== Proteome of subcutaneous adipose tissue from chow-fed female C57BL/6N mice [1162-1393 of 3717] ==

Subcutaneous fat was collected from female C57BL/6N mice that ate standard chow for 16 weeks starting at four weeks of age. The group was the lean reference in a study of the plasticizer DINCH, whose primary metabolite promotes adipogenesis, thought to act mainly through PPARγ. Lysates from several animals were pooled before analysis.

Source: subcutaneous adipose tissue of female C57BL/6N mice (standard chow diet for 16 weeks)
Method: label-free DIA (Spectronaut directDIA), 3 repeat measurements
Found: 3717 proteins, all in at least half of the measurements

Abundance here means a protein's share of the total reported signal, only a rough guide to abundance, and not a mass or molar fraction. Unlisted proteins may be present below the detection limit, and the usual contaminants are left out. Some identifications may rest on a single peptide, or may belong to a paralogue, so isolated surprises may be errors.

rank,gene,protein,abundance (ppm),found_in
1162,Psat1,Phosphoserine aminotransferase,65,3/3
1163,Lgals3bp,Galectin-3-binding protein,65,3/3
1164,Eno3,Beta-enolase,65,3/3
1165,Ndufb11,"NADH dehydrogenase [ubiquinone] 1 beta subcomplex subunit 11, mitochondrial",65,3/3
1166,Rad23b,UV excision repair protein RAD23 homolog B,65,3/3
1167,Suclg2,"Succinate--CoA ligase [GDP-forming] subunit beta, mitochondrial",65,3/3
1168,F2,Prothrombin,65,3/3
1169,Paip1,Polyadenylate-binding protein-interacting protein 1,65,3/3
1170,Ddah2,Putative hydrolase DDAH2,65,3/3
1171,Fbln5,Fibulin-5,64,3/3
1172,Ppp3cb,Serine/threonine-protein phosphatase 2B catalytic subunit beta isoform,64,3/3
1173,Man1a1,"Mannosyl-oligosaccharide 1,2-alpha-mannosidase IA",64,3/3
1174,Vwa5a,von Willebrand factor A domain-containing protein 5A,64,3/3
1175,Crkl,Crk-like protein,64,3/3
1176,Actr2,Actin-related protein 2,64,3/3
1177,Nptn,Neuroplastin,64,3/3
1178,Rps28,Small ribosomal subunit protein eS28,64,3/3
1179,Ppa2,"Inorganic pyrophosphatase 2, mitochondrial",64,3/3
1180,Golga5,Golgin subfamily A member 5,64,3/3
1181,Rpl10a,Large ribosomal subunit protein uL1,64,3/3
1182,Steap3,Metalloreductase STEAP3,63,3/3
1183,Fermt2,Fermitin family homolog 2,63,3/3
1184,Tnks1bp1,182 kDa tankyrase-1-binding protein,63,3/3
1185,Galns,N-acetylgalactosamine-6-sulfatase,63,3/3
1186,Gfus,GDP-L-fucose synthase,63,3/3
1187,Ryr1,Ryanodine receptor 1,63,3/3
1188,Copz1,Coatomer subunit zeta-1,63,3/3
1189,Pyhin1,Pyrin and HIN domain-containing protein 1,63,3/3
1190,Dpp4,Dipeptidyl peptidase 4,63,3/3
1191,Pros1,Vitamin K-dependent protein S,63,3/3
1192,Aldh3b2,Aldehyde dehydrogenase family 3 member B2,63,3/3
1193,Snrpa,U1 small nuclear ribonucleoprotein A,63,3/3
1194,Slc2a4,"Solute carrier family 2, facilitated glucose transporter member 4",63,3/3
1195,Clec3b,Tetranectin,63,3/3
1196,Nfs1,Cysteine desulfurase,63,3/3
1197,Echdc3,"Enoyl-CoA hydratase domain-containing protein 3, mitochondrial",63,3/3
1198,Ahsa1,Activator of 90 kDa heat shock protein ATPase homolog 1,63,3/3
1199,Ewsr1,RNA-binding protein EWS,63,3/3
1200,Ccdc9,Coiled-coil domain-containing protein 9,63,3/3
1201,Mapk1,Mitogen-activated protein kinase 1,63,3/3
1202,Fus,RNA-binding protein FUS,63,3/3
1203,Mcat,"Malonyl-CoA-acyl carrier protein transacylase, mitochondrial",62,3/3
1204,Myef2,Myelin expression factor 2,62,3/3
1205,Nedd4l,E3 ubiquitin-protein ligase NEDD4-like,62,3/3
1206,P04940,Ig kappa chain V-VI region NQ2-17.4.1,62,3/3
1207,Immt,MICOS complex subunit Mic60,62,3/3
1208,Crk,Adapter molecule crk,62,3/3
1209,Cse1l,Exportin-2,62,3/3
1210,Flot1,Flotillin-1,62,3/3
1211,Ptpa,Serine/threonine-protein phosphatase 2A activator,62,3/3
1212,Czib,CXXC motif containing zinc binding protein,62,3/3
1213,Htatip2,Protein HTATIP2,62,3/3
1214,Bub3,Mitotic checkpoint protein BUB3,62,3/3
1215,Kank3,KN motif and ankyrin repeat domain-containing protein 3,62,3/3
1216,Nmi,N-myc-interactor,61,3/3
1217,Smpd2,Sphingomyelin phosphodiesterase 2,61,3/3
1218,Rpl30,Large ribosomal subunit protein eL30,61,3/3
1219,F10,Coagulation factor X,61,3/3
1220,Fahd2a,"Oxaloacetate tautomerase Fahd2a, mitochondrial",61,3/3
1221,Guk1,Guanylate kinase,61,3/3
1222,Twf2,Twinfilin-2,61,3/3
1223,Pcnp,PEST proteolytic signal-containing nuclear protein,61,3/3
1224,Capns1,Calpain small subunit 1,61,3/3
1225,Eef1b,Elongation factor 1-beta,61,3/3
1226,Arsb,Arylsulfatase B,61,3/3
1227,Cdc37,Hsp90 co-chaperone Cdc37,61,3/3
1228,Mrc2,C-type mannose receptor 2,61,3/3
1229,Amdhd2,N-acetylglucosamine-6-phosphate deacetylase,61,3/3
1230,Fen1,Flap endonuclease 1,61,2/3
1231,Nt5c,"5'(3')-deoxyribonucleotidase, cytosolic type",61,3/3
1232,Aprt,Adenine phosphoribosyltransferase,61,3/3
1233,Ap2a2,AP-2 complex subunit alpha-2,61,3/3
1234,Ncstn,Nicastrin,61,3/3
1235,Trap1,"Heat shock protein 75 kDa, mitochondrial",61,3/3
1236,F12,Coagulation factor XII,61,3/3
1237,Cuta,Protein CutA,61,3/3
1238,Cdc42,Cell division control protein 42 homolog,60,3/3
1239,Psmd2,26S proteasome non-ATPase regulatory subunit 2,60,3/3
1240,Nherf1,Na(+)/H(+) exchange regulatory cofactor NHE-RF1,60,3/3
1241,Cps1,"Carbamoyl-phosphate synthase [ammonia], mitochondrial",60,3/3
1242,Lgals9,Galectin-9,60,3/3
1243,Chp1,Calcineurin B homologous protein 1,60,3/3
1244,Dnaja3,"DnaJ homolog subfamily A member 3, mitochondrial",60,3/3
1245,Lsm12,Protein LSM12,60,3/3
1246,Ppl,Periplakin,60,3/3
1247,Tomm34,Mitochondrial import receptor subunit TOM34,60,3/3
1248,Itih3,Inter-alpha-trypsin inhibitor heavy chain H3,60,3/3
1249,Enpep,Glutamyl aminopeptidase,60,3/3
1250,Gbe1,"1,4-alpha-glucan-branching enzyme",60,3/3
1251,Pfn2,Profilin-2,60,3/3
1252,Adam10,Disintegrin and metalloproteinase domain-containing protein 10,60,3/3
1253,Fkbp9,Peptidyl-prolyl cis-trans isomerase FKBP9,60,3/3
1254,Rap2b,Ras-related protein Rap-2b,59,3/3
1255,Tmod3,Tropomodulin-3,59,3/3
1256,Myh1,Myosin-1,59,3/3
1257,Fech,"Ferrochelatase, mitochondrial",59,3/3
1258,Prps1,Ribose-phosphate pyrophosphokinase 1,59,3/3
1259,Tmem30a,Cell cycle control protein 50A,59,3/3
1260,Atp1b1,Sodium/potassium-transporting ATPase subunit beta-1,59,3/3
1261,Rpl11,Large ribosomal subunit protein uL5,59,3/3
1262,Gusb,Beta-glucuronidase,59,3/3
1263,Por,NADPH--cytochrome P450 reductase,59,3/3
1264,Cygb,Cytoglobin,59,3/3
1265,Srrm2,Serine/arginine repetitive matrix protein 2,59,3/3
1266,Sltm,SAFB-like transcription modulator,59,3/3
1267,Bcap31,B-cell receptor-associated protein 31,59,3/3
1268,Pfas,Phosphoribosylformylglycinamidine synthase,59,3/3
1269,Kank2,KN motif and ankyrin repeat domain-containing protein 2,59,3/3
1270,Cnbp,CCHC-type zinc finger nucleic acid binding protein,59,3/3
1271,Apoa2,Apolipoprotein A-II,58,3/3
1272,Commd2,COMM domain-containing protein 2,58,3/3
1273,Chmp1a,Charged multivesicular body protein 1a,58,3/3
1274,Pon3,Serum paraoxonase/lactonase 3,58,3/3
1275,Efemp1,EGF-containing fibulin-like extracellular matrix protein 1,58,3/3
1276,She,SH2 domain-containing adapter protein E,58,2/3
1277,Idh2,"Isocitrate dehydrogenase [NADP], mitochondrial",58,3/3
1278,Crat,Carnitine O-acetyltransferase,58,3/3
1279,Pdpr,"Pyruvate dehydrogenase phosphatase regulatory subunit, mitochondrial",58,3/3
1280,Ube2m,NEDD8-conjugating enzyme Ubc12,58,3/3
1281,Gsdmd,Gasdermin-D,58,3/3
1282,D3Ertd751e,UPF0462 protein C4orf33 homolog,58,3/3
1283,Ppih,Peptidyl-prolyl cis-trans isomerase H,57,3/3
1284,Cyp2e1,Cytochrome P450 2E1,57,3/3
1285,Man2b2,Epididymis-specific alpha-mannosidase,57,3/3
1286,Ncbp3,Nuclear cap-binding protein subunit 3,57,3/3
1287,Palmd,Palmdelphin,57,3/3
1288,Rpl18,Large ribosomal subunit protein eL18,57,3/3
1289,Hnrnpa0,Heterogeneous nuclear ribonucleoprotein A0,57,3/3
1290,Dhrs11,Dehydrogenase/reductase SDR family member 11,57,3/3
1291,Pura,Transcriptional activator protein Pur-alpha,57,3/3
1292,Echdc1,Ethylmalonyl-CoA decarboxylase,57,3/3
1293,Pdlim1,PDZ and LIM domain protein 1,57,3/3
1294,Myl11,Myosin regulatory light chain 11,57,3/3
1295,Cxcl15,C-X-C motif chemokine 15,57,3/3
1296,Hk1,Hexokinase-1,57,3/3
1297,Ndufa13,NADH dehydrogenase [ubiquinone] 1 alpha subcomplex subunit 13,56,3/3
1298,Gmfb,Glia maturation factor beta,56,3/3
1299,Rps13,Small ribosomal subunit protein uS15,56,3/3
1300,Eps15,Epidermal growth factor receptor substrate 15,56,3/3
1301,Copg1,Coatomer subunit gamma-1,56,3/3
1302,Hmgn2,Non-histone chromosomal protein HMG-17,56,3/3
1303,Lims2,LIM and senescent cell antigen-like-containing domain protein 2,56,3/3
1304,Dok2,Docking protein 2,56,3/3
1305,Manba,Beta-mannosidase,56,3/3
1306,Esd,S-formylglutathione hydrolase,56,3/3
1307,Cnp,"2',3'-cyclic-nucleotide 3'-phosphodiesterase",56,3/3
1308,Mpp1,55 kDa erythrocyte membrane protein,56,3/3
1309,Pygl,"Glycogen phosphorylase, liver form",56,3/3
1310,Alad,Delta-aminolevulinic acid dehydratase,56,3/3
1311,Ndufs8,"NADH dehydrogenase [ubiquinone] iron-sulfur protein 8, mitochondrial",56,3/3
1312,Prkaa1,5'-AMP-activated protein kinase catalytic subunit alpha-1,56,3/3
1313,Supt4h1a,Transcription elongation factor SPT4-A,56,3/3
1314,Txnrd2,"Thioredoxin reductase 2, mitochondrial",56,3/3
1315,Haao,"3-hydroxyanthranilate 3,4-dioxygenase",55,3/3
1316,Ubtf,Nucleolar transcription factor 1,55,3/3
1317,Inmt,Indolethylamine N-methyltransferase,55,3/3
1318,Kif5b,Kinesin-1 heavy chain,55,3/3
1319,Ctse,Cathepsin E,55,3/3
1320,Blvra,Biliverdin reductase A,55,3/3
1321,Samm50,Sorting and assembly machinery component 50 homolog,55,3/3
1322,Ido1,"Indoleamine 2,3-dioxygenase 1",55,3/3
1323,Nherf2,Na(+)/H(+) exchange regulatory cofactor NHE-RF2,55,3/3
1324,Ccs,Copper chaperone for superoxide dismutase,55,3/3
1325,Snrpd3,Small nuclear ribonucleoprotein Sm D3,55,3/3
1326,Pcolce,Procollagen C-endopeptidase enhancer 1,55,3/3
1327,Sod3,Extracellular superoxide dismutase [Cu-Zn],55,3/3
1328,Tmprss13,Transmembrane protease serine 13,55,3/3
1329,Rab1b,Ras-related protein Rab-1B,55,3/3
1330,Ccdc6,Coiled-coil domain-containing protein 6,55,3/3
1331,Sgce,Epsilon-sarcoglycan,55,3/3
1332,Eif3h,Eukaryotic translation initiation factor 3 subunit H,55,3/3
1333,Sort1,Sortilin,55,3/3
1334,Mat2a,S-adenosylmethionine synthase isoform type-2,55,3/3
1335,Rras2,Ras-related protein R-Ras2,55,3/3
1336,Cops3,COP9 signalosome complex subunit 3,55,3/3
1337,Ran,GTP-binding nuclear protein Ran,55,3/3
1338,Nars1,"Asparagine--tRNA ligase, cytoplasmic",55,3/3
1339,Psmd11,26S proteasome non-ATPase regulatory subunit 11,55,3/3
1340,Rbmxl1,"RNA binding motif protein, X-linked-like-1",54,3/3
1341,Csk,Tyrosine-protein kinase CSK,54,3/3
1342,Uso1,General vesicular transport factor p115,54,3/3
1343,Dcxr,L-xylulose reductase,54,3/3
1344,Masp2,Mannan-binding lectin serine protease 2,54,3/3
1345,Safb,Scaffold attachment factor B1,54,3/3
1346,Nme2,Nucleoside diphosphate kinase B,54,3/3
1347,Cope,Coatomer subunit epsilon,54,3/3
1348,Septin1,Septin-1,54,3/3
1349,Sh3bgrl,Adapter Sh3bgrl,54,3/3
1350,Myl3,Myosin light chain 3,54,3/3
1351,Chdh,"Choline dehydrogenase, mitochondrial",54,3/3
1352,Nit2,Omega-amidase NIT2,54,3/3
1353,Cltb,Clathrin light chain B,54,3/3
1354,Nnmt,Nicotinamide N-methyltransferase,54,3/3
1355,Ap2b1,AP-2 complex subunit beta,54,3/3
1356,P01843,Ig lambda-1 chain C region,54,3/3
1357,Scly,Selenocysteine lyase,54,3/3
1358,Cct7,T-complex protein 1 subunit eta,54,3/3
1359,Rbx1,E3 ubiquitin-protein ligase RBX1,54,3/3
1360,Niban1,Protein Niban 1,54,3/3
1361,Ppp3ca,Protein phosphatase 3 catalytic subunit alpha,53,3/3
1362,Rex1bd,Required for excision 1-B domain-containing protein,53,3/3
1363,Nudt21,Cleavage and polyadenylation specificity factor subunit 5,53,3/3
1364,Auh,"Methylglutaconyl-CoA hydratase, mitochondrial",53,3/3
1365,Ufd1,Ubiquitin recognition factor in ER-associated degradation protein 1,53,3/3
1366,Yars1,"Tyrosine--tRNA ligase, cytoplasmic",53,3/3
1367,Eif2s3y,"Eukaryotic translation initiation factor 2 subunit 3, Y-linked",53,3/3
1368,Lims1,LIM and senescent cell antigen-like-containing domain protein 1,53,3/3
1369,Rcc2,Protein RCC2,53,3/3
1370,Crip2,Cysteine-rich protein 2,53,3/3
1371,Ccdc25,Coiled-coil domain-containing protein 25,53,3/3
1372,Trip10,Cdc42-interacting protein 4,53,3/3
1373,Gmps,GMP synthase [glutamine-hydrolyzing],53,3/3
1374,Ehd3,EH domain-containing protein 3,53,3/3
1375,Sec11a,Signal peptidase complex catalytic subunit SEC11A,53,3/3
1376,Rac2,Ras-related C3 botulinum toxin substrate 2,53,2/3
1377,Git2,ARF GTPase-activating protein GIT2,53,3/3
1378,Dynll1,"Dynein light chain 1, cytoplasmic",53,3/3
1379,Hgs,Hepatocyte growth factor-regulated tyrosine kinase substrate,53,3/3
1380,Znf207,BUB3-interacting and GLEBS motif-containing protein ZNF207,52,3/3
1381,Tra2b,Transformer-2 protein homolog beta,52,3/3
1382,Chmp2a,Charged multivesicular body protein 2a,52,3/3
1383,Snu13,NHP2-like protein 1,52,3/3
1384,Ddi2,Protein DDI1 homolog 2,52,3/3
1385,Gpd2,"Glycerol-3-phosphate dehydrogenase, mitochondrial",52,3/3
1386,C1qc,Complement C1q subcomponent subunit C,52,3/3
1387,Commd10,COMM domain-containing protein 10,52,3/3
1388,Mkrn2,E3 ubiquitin-protein ligase makorin-2,52,3/3
1389,Cmas,N-acylneuraminate cytidylyltransferase,52,3/3
1390,Copa,Coatomer subunit alpha,52,3/3
1391,Ndufv1,"NADH dehydrogenase [ubiquinone] flavoprotein 1, mitochondrial",52,3/3
1392,Aifm1,"Apoptosis-inducing factor 1, mitochondrial",52,3/3
1393,Afg2a,ATPase family gene 2 protein homolog A,52,3/3